# Felis catus Aminopeptidase (ERAP1) [A0ABI7WVQ6]

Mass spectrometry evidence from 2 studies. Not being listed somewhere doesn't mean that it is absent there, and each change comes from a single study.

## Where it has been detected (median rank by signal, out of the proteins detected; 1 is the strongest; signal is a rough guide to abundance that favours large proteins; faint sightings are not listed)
- renal cortex [#660 of 2600 (1 study)]
- oocytes [#1100 of 3200 (1 study)]
- renal medulla [#940 of 2400 (1 study)]